## Protein content of human BPH1 benign prostatic epithelial cells carrying a control guide RNA [1-315 of 1578]

BPH1 is an immortalized human epithelial cell line derived from benign prostatic hyperplasia tissue and is often used as a non-malignant comparison for prostate cancer lines. These cells carried a non-targeting control guide RNA, as the reference for CRISPR editing of the SPSB1 3′ untranslated region. Whole-cell lysates were analysed by label-free mass spectrometry, with proteins ranked by spectral counts.

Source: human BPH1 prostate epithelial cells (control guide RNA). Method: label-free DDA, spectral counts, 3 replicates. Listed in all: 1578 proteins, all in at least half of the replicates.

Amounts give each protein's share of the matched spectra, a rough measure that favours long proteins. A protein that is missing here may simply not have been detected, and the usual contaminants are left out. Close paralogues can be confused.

rank	symbol	share (%)	detected_in
1	PLEC	1.1	3/3
2	ACTB	1	3/3
3	KRT8	0.85	3/3
4	MYH9	0.82	3/3
5	PRKDC	0.79	3/3
6	HSPA5	0.77	3/3
7	FLNB	0.64	3/3
8	LMNA	0.62	3/3
9	HSP90B1	0.59	3/3
10	HSPA8	0.56	3/3
11	TUBB	0.54	3/3
12	KRT18	0.53	3/3
13	FLNA	0.51	3/3
14	ANXA2	0.51	3/3
15	GAPDH	0.5	3/3
16	HSP90AB1	0.49	3/3
17	PKM	0.46	3/3
18	PDIA3	0.46	3/3
19	HSPD1	0.45	3/3
20	AHNAK	0.44	3/3
21	HSP90AA1	0.43	3/3
22	DHX9	0.43	3/3
23	EEF2	0.42	3/3
24	P4HB	0.42	3/3
25	CLTC	0.41	3/3
26	HNRNPM	0.4	3/3
27	KRT19	0.39	3/3
28	NCL	0.39	3/3
29	HSPA9	0.38	3/3
30	KRT7	0.36	3/3
31	ACTN1	0.36	3/3
32	HYOU1	0.36	3/3
33	EEF1A1	0.35	3/3
34	HNRNPA1	0.35	3/3
35	CALR	0.35	3/3
36	HNRNPA2B1	0.34	3/3
37	HNRNPU	0.34	3/3
38	H4C1	0.33	3/3
39	PDIA4	0.33	3/3
40	ENO1	0.33	3/3
41	HNRNPK	0.31	3/3
42	LAMB3	0.3	3/3
43	GANAB	0.3	3/3
44	PARP1	0.3	3/3
45	LMNB1	0.29	3/3
46	ATP5F1B	0.29	3/3
47	XRCC5	0.28	3/3
48	TKT	0.28	3/3
49	ILF3	0.28	3/3
50	LRPPRC	0.27	3/3
51	PPIB	0.27	3/3
52	ALDOA	0.27	3/3
53	KTN1	0.27	3/3
54	NPM1	0.26	3/3
55	SFPQ	0.26	3/3
56	HSPA1B	0.26	3/3
57	LAMC2	0.26	3/3
58	DDX5	0.26	3/3
59	SPTAN1	0.25	3/3
60	XRCC6	0.25	3/3
61	MYOF	0.25	3/3
62	EZR	0.25	3/3
63	ATP1A1	0.24	3/3
64	CANX	0.24	3/3
65	EPRS1	0.24	3/3
66	ATP2A2	0.24	3/3
67	ATP5F1A	0.24	3/3
68	LDHA	0.24	3/3
69	PABPC1	0.23	3/3
70	ANXA1	0.23	3/3
71	SPTBN1	0.23	3/3
72	HSPA4	0.23	3/3
73	SHMT2	0.23	3/3
74	CFL1	0.22	3/3
75	HNRNPC	0.22	3/3
76	RPL4	0.22	3/3
77	FSCN1	0.22	3/3
78	TOP1	0.22	3/3
79	HNRNPL	0.22	3/3
80	MATR3	0.22	3/3
81	TUBA1C	0.21	3/3
82	H1-4	0.21	3/3
83	RPS27A	0.21	3/3
84	DHX15	0.21	3/3
85	MDH2	0.21	3/3
86	IQGAP1	0.21	3/3
87	RPS3A	0.21	3/3
88	VCP	0.21	3/3
89	TUFM	0.21	3/3
90	LMNB2	0.21	3/3
91	NONO	0.2	3/3
92	STIP1	0.2	3/3
93	RPN1	0.2	3/3
94	TPI1	0.2	3/3
95	SYNCRIP	0.2	3/3
96	PTBP1	0.2	3/3
97	PRDX1	0.2	3/3
98	RPL7A	0.2	3/3
99	EEF1G	0.2	3/3
100	YWHAZ	0.19	3/3
101	RBMX	0.19	3/3
102	CCT3	0.19	3/3
103	CTNNA1	0.19	3/3
104	RPL3	0.19	3/3
105	HMGB1	0.19	3/3
106	SQOR	0.18	3/3
107	ACTN4	0.18	3/3
108	RPS3	0.18	3/3
109	DDX21	0.18	3/3
110	GOT2	0.18	3/3
111	SUPT16H	0.18	3/3
112	HNRNPH1	0.18	3/3
113	RPL5	0.18	3/3
114	ITGA2	0.18	3/3
115	SLC25A6	0.18	3/3
116	RPS4X	0.17	3/3
117	PGK1	0.17	3/3
118	SLC3A2	0.17	3/3
119	PA2G4	0.17	3/3
120	SF3B2	0.17	3/3
121	RSL1D1	0.17	3/3
122	RACK1	0.17	3/3
123	CCT8	0.17	3/3
124	CCT2	0.17	3/3
125	DSP	0.17	3/3
126	HNRNPA3	0.16	3/3
127	RPL7	0.16	3/3
128	HNRNPD	0.16	3/3
129	CCT4	0.16	3/3
130	SF3B1	0.16	3/3
131	PDIA6	0.16	3/3
132	VIM	0.16	3/3
133	PSMD2	0.16	3/3
134	TCP1	0.16	3/3
135	MYO1B	0.15	3/3
136	VDAC1	0.15	3/3
137	LIMA1	0.15	3/3
138	TFRC	0.15	3/3
139	ITGB1	0.15	3/3
140	CTNND1	0.15	3/3
141	CAND1	0.15	3/3
142	TARS1	0.15	3/3
143	RPL13	0.15	3/3
144	KHSRP	0.15	3/3
145	HADHA	0.15	3/3
146	MACROH2A1	0.15	3/3
147	PHB2	0.15	3/3
148	EIF4A1	0.15	3/3
149	COPA	0.15	3/3
150	NME1-NME2	0.15	3/3
151	RPS9	0.14	3/3
152	TAGLN2	0.14	3/3
153	CKAP4	0.14	3/3
154	PHB1	0.14	3/3
155	PRKCSH	0.14	3/3
156	HK1	0.14	3/3
157	OAT	0.14	3/3
158	CTNNB1	0.14	3/3
159	H2BC14	0.14	3/3
160	RPLP0	0.14	3/3
161	SLC25A3	0.14	3/3
162	MSN	0.14	3/3
163	PPIA	0.14	3/3
164	CCT7	0.14	3/3
165	HSPE1	0.14	3/3
166	LDHB	0.14	3/3
167	AHCY	0.14	3/3
168	SRSF1	0.14	3/3
169	TXNDC5	0.14	3/3
170	HSD17B4	0.14	3/3
171	UBA1	0.14	3/3
172	MTHFD1	0.14	3/3
173	SF3B3	0.13	3/3
174	SSRP1	0.13	3/3
175	TUBA4A	0.13	3/3
176	VDAC2	0.13	3/3
177	SLC25A5	0.13	3/3
178	CHD4	0.13	3/3
179	DDX39B	0.13	3/3
180	EIF2S1	0.13	3/3
181	EIF3A	0.13	3/3
182	DDX17	0.13	3/3
183	KPNB1	0.13	3/3
184	DARS1	0.13	3/3
185	ERO1A	0.13	3/3
186	SND1	0.13	3/3
187	PRPF19	0.12	3/3
188	MYBBP1A	0.12	3/3
189	RALY	0.12	3/3
190	CCT5	0.12	3/3
191	CS	0.12	3/3
192	SMARCA5	0.12	3/3
193	PRPF8	0.12	3/3
194	PCNA	0.12	3/3
195	GPI	0.12	3/3
196	RPL6	0.12	3/3
197	EIF4G1	0.12	3/3
198	CPT1A	0.12	3/3
199	SLC25A24	0.12	3/3
200	H3C1	0.12	3/3
201	ASPH	0.12	3/3
202	RPS2	0.12	3/3
203	PFN1	0.12	3/3
204	ILF2	0.12	3/3
205	RPL10A	0.12	3/3
206	SCP2	0.12	3/3
207	ACLY	0.12	3/3
208	CCT6A	0.12	3/3
209	RBM14	0.12	3/3
210	RPS16	0.11	3/3
211	RBM39	0.11	3/3
212	RPS13	0.11	3/3
213	IARS2	0.11	3/3
214	CORO1C	0.11	3/3
215	RPS19	0.11	3/3
216	RPS18	0.11	3/3
217	IMMT	0.11	3/3
218	LRRC59	0.11	3/3
219	DDX46	0.11	3/3
220	MCM6	0.11	3/3
221	EIF4A3	0.11	3/3
222	SERPINH1	0.11	3/3
223	TALDO1	0.11	3/3
224	SERBP1	0.11	3/3
225	TMPO	0.11	3/3
226	RAN	0.11	3/3
227	HNRNPR	0.11	3/3
228	ALDH1A3	0.11	3/3
229	ELAVL1	0.11	3/3
230	CAP1	0.11	3/3
231	NOP56	0.11	3/3
232	TRAP1	0.11	3/3
233	FASN	0.11	3/3
234	RPL13A	0.11	3/3
235	RPSA	0.11	3/3
236	EIF2S3	0.11	3/3
237	RPS7	0.11	3/3
238	RARS1	0.11	3/3
239	ADAR	0.11	3/3
240	RECQL	0.1	3/3
241	ACSL3	0.1	3/3
242	RPL8	0.1	3/3
243	ARCN1	0.1	3/3
244	JUP	0.1	3/3
245	TRIM28	0.1	3/3
246	PDCD6IP	0.1	3/3
247	PRDX4	0.1	3/3
248	MCM7	0.1	3/3
249	RPS6	0.1	3/3
250	DDB1	0.1	3/3
251	COLGALT1	0.1	3/3
252	HADHB	0.1	3/3
253	HSPH1	0.1	3/3
254	TOR1AIP1	0.1	3/3
255	PGAM1	0.1	3/3
256	H1-5	0.1	3/3
257	RRBP1	0.1	3/3
258	RPL17-C18orf32	0.1	3/3
259	CSE1L	0.1	3/3
260	YBX1	0.1	3/3
261	CTTN	0.1	3/3
262	RAB1B	0.098	3/3
263	A0A0U1RRH7	0.098	2/3
264	SNRNP200	0.098	3/3
265	MCM2	0.098	3/3
266	GLUD1	0.098	3/3
267	RAB7A	0.098	3/3
268	MCM3	0.098	3/3
269	EGFR	0.098	3/3
270	NAMPT	0.098	3/3
271	NOP2	0.098	3/3
272	EEF1D	0.098	3/3
273	FKBP4	0.098	3/3
274	FLNC	0.098	3/3
275	KARS1	0.096	3/3
276	CTSC	0.096	3/3
277	THBS1	0.096	3/3
278	PLS3	0.096	3/3
279	RPS8	0.096	3/3
280	YWHAB	0.096	3/3
281	RPS5	0.096	3/3
282	COPB1	0.094	3/3
283	RPL18	0.094	3/3
284	EIF5A	0.094	3/3
285	CNN2	0.094	3/3
286	FUBP1	0.094	3/3
287	SRRT	0.092	3/3
288	FBL	0.092	3/3
289	MCM4	0.092	3/3
290	RPS11	0.092	3/3
291	HNRNPF	0.092	3/3
292	SAFB	0.092	3/3
293	EIF2S2	0.092	3/3
294	SERPINB5	0.091	3/3
295	VDAC3	0.091	3/3
296	SSB	0.09	3/3
297	RPL15	0.09	3/3
298	RPS12	0.09	3/3
299	FUS	0.09	3/3
300	VAPA	0.09	3/3
301	COPB2	0.089	3/3
302	NOMO1	0.089	3/3
303	DDX3X	0.089	3/3
304	NUP155	0.089	3/3
305	IDH2	0.089	3/3
306	RPL27	0.088	3/3
307	HNRNPDL	0.088	3/3
308	ITGB4	0.088	3/3
309	RUVBL2	0.087	3/3
310	ACTR3	0.087	3/3
311	RPL23A	0.087	3/3
312	OCIAD2	0.087	3/3
313	UQCRC2	0.087	3/3
314	RPL10	0.087	3/3
315	MAPRE1	0.086	3/3

Simple-epithelial keratins (KRT8, KRT18, KRT19, KRT7), plectin, annexin A2 and AHNAK rank near the top, reflecting an epithelial cytoskeleton with strong adhesion structures. The basement membrane component laminin beta-3 (LAMB3) and ER chaperones such as BiP, endoplasmin and protein disulfide-isomerases are also prominent.